## ZNF501, Zinc finger protein 501, Homo sapiens

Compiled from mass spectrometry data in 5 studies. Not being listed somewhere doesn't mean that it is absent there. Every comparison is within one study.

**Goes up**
day 7 of neuronal differentiation vs undifferentiated iPSCs [human KOLF2.1J iPSCs differentiated into neurons in culture]: 2.2-fold (n=5)
day 10 of neuronal differentiation vs undifferentiated iPSCs [human KOLF2.1J iPSCs differentiated into neurons in culture]: 1.7-fold (n=5)

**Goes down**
EBV infection (2 days) vs uninfected [primary B cells isolated from human peripheral blood and cultured]: 2.1-fold (n=3)
EBV infection (4 days) vs uninfected [primary B cells isolated from human peripheral blood and cultured]: 5.4-fold (n=3)
EBV infection (7 days) vs uninfected [primary B cells isolated from human peripheral blood and cultured]: 5.2-fold (n=3)
EBV infection (14 days) vs uninfected [primary B cells isolated from human peripheral blood and cultured]: 5.3-fold (n=3)
EBV infection (28 days) vs uninfected [primary B cells isolated from human peripheral blood and cultured]: 4.3-fold (n=3)
chronic heat stress 39 °C for 4 days vs 37 °C, wild type [human HEK293T cells]: 2.2-fold (n=3)

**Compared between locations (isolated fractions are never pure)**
nucleus vs cytosol, resting cells [Homo sapiens CD4+ T cells]: 2.4-fold higher (n=3)
nucleus vs cytosol [human neural stem cells]: 1.8-fold lower (n=4)